Title: Peptidoglycan-associated lipoprotein (pal) in Escherichia coli [P0A912]

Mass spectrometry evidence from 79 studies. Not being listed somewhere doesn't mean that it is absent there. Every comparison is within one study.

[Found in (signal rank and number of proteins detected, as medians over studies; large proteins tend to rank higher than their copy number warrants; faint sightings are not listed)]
* adhered cells  no. 120 of 1000 (1 study)
* cultured cells (Escherichia coli with Escherichia phage hildybeyeler)  no. 250 of 2400 (1 study)
* cultured cells (Escherichia coli with Piromyces finnis)  no. 230 of 1600 (1 study)
* cultured cells  no. 230 of 1600 (65 studies, middle half 140 to 410)
* biofilm  no. 370 of 2100 (2 studies, 120 to 620)
* cultured cells (Escherichia coli with Escherichia virus T7)  no. 470 of 2700 (1 study)
* SNU-C5 cells (Homo sapiens with Escherichia coli)  no. 4200 of 9100 (1 study)

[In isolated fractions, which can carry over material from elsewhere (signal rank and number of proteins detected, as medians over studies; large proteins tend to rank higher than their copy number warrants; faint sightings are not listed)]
* cultured cells, Tris/SDS-soluble fraction  no. 5 of 650 (1 study)
* cultured cells, membrane vesicles, gradient fraction 8  no. 13 of 2000 (1 study)
* cultured cells, membranes  no. 12 of 1600 (2 studies, 3 to 21)
* cultured cells, membrane vesicles  no. 13 of 1500 (1 study)
* cultured cells, membrane vesicles, gradient fraction 7  no. 15 of 2000 (1 study)
* cultured cells, membrane vesicles, gradient fraction 10  no. 14 of 1100 (1 study)
* cultured cells, membrane vesicles, gradient fraction 11  no. 24 of 1900 (1 study)
* cultured cells, membrane vesicles, gradient fraction 6  no. 28 of 2000 (1 study)
* cultured cells, inclusion bodies  no. 25 of 1100 (1 study)
* cultured cells, extracellular vesicles  no. 25 of 660 (2 studies, 16 to 34)
* cultured cells, membrane vesicles, gradient fraction 5  no. 89 of 2000 (1 study)
* cultured cells, insoluble fraction  no. 110 of 2000 (2 studies, 12 to 200)
* cultured cells, 50S ribosomal particles  no. 84 of 860 (1 study)
* cultured cells, outer membrane vesicles  no. 43 of 210 (1 study)
* cultured cells, 40S particles  no. 99 of 1000 (1 study)
* cultured cells, protein aggregates  no. 150 of 2400 (1 study)
* cultured cells, 20S particles  no. 130 of 1100 (1 study)
* cultured cells, cell surface  no. 100 of 700 (1 study)
* cultured cells, membrane vesicles, gradient fraction 4  no. 180 of 2000 (1 study)
* cultured cells, 30S ribosomal particles  no. 140 of 1000 (1 study)
* cultured cells, OOPS interphase  no. 190 of 1100 (1 study)
* cultured cells, Tris/Triton X-100-soluble fraction  no. 230 of 820 (1 study)

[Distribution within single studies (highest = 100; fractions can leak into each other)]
* fractions of cultured cells: membrane vesicles 100, membrane vesicles, gradient fraction 8 97, membrane vesicles, gradient fraction 10 82, membrane vesicles, gradient fraction 7 70, down to membrane vesicles, gradient fraction 3 10
* fractions of cultured cells: Tris/SDS-soluble fraction 100, Tris/Triton X-100-soluble fraction 6

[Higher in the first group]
* TMN vs water control — biofilms of Escherichia coli strain Ec775 — 1.7× (n=4)
* periplasmic hGH production (DsbA signal peptide) vs empty vector — Escherichia coli W3110 Δrha cells carrying a rhamnose-inducible expression vector, grown in LB — 3× (n=3)
* periplasmic hGH production (OmpA signal peptide) vs empty vector — Escherichia coli W3110 Δrha cells carrying a rhamnose-inducible expression vector, grown in LB — 2× (n=3)
* periplasmic hGH production (PhoA signal peptide) vs empty vector — Escherichia coli W3110 Δrha cells carrying a rhamnose-inducible expression vector, grown in LB — 2× (n=3)
* RNase digestion vs no RNase — OOPS interphase (protein-RNA adducts) from UV-cross-linked Escherichia coli cells — 3× (n=4)
* hfq deletion vs wild type — Escherichia coli K-12 MG1655 cells grown in Gutnick minimal medium and nitrogen-starved for 24 h — 2.8× (n=3)
* tusA deletion vs wild type — Escherichia coli BW25113 cells grown anaerobically in LB with nitrate — 1.8× (n=3)
* EPEC-0 infection (2 h) vs uninfected — human SNU-C5 colorectal cancer cells — 16× (n=2)
* EPEC-1 infection (2 h) vs uninfected — human SNU-C5 colorectal cancer cells — 80× (n=2)
* EPEC-2 infection (2 h) vs uninfected — human SNU-C5 colorectal cancer cells — 57× (n=2)
* EPEC-1 TirAA infection (2 h) vs uninfected — human SNU-C5 colorectal cancer cells — 90× (n=2)

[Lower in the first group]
* aerobic vs anaerobic growth, wild type — Escherichia coli K-12 MG1655 cells grown in MOPS glucose minimal medium — 4.5× (n=3)
* 90 min outgrowth vs stationary phase (0 min) — Escherichia coli K-12 cells growing in LB — 3.7× (n=2)
* early stationary phase vs exponential phase — Escherichia coli K-12 DH5α cells grown in M9LB medium — 1.5× (n=3)
* early stationary phase vs exponential phase — OOPS interphase (protein-RNA adducts) from UV-cross-linked Escherichia coli K-12 DH5α cells grown in M9LB medium — 2.1× (n=3)
* evolved K4Me1 vs K4e parental strain — engineered formatotrophic Escherichia coli K4 strains — 1.5× (n=3)
* Resc4 expression vs natural metC expression — soluble fraction of E. coli delta metC cells grown in minimal medium to stationary phase — 2.2× (n=3)

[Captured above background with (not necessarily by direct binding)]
* His-tagged SecYEG pull-down vs untagged SecYEG control, without cross-linking — TALON pull-downs of membrane extracts from Escherichia coli BL21 cells overexpressing SecYEG — 78× (n=4)

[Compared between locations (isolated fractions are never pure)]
* Tris/Triton X-100-soluble fraction vs Tris-soluble fraction — Escherichia coli K-12 MG1655 cells grown in LB to early stationary phase — quantified only in Triton-soluble (n=3)
* Tris/SDS-soluble fraction vs Tris-soluble fraction — Escherichia coli K-12 MG1655 cells grown in LB to early stationary phase — quantified only in SDS-soluble (n=3)
* outer membrane vesicles vs parent whole bacteria — Escherichia coli cultured cells — 340× higher (n=3)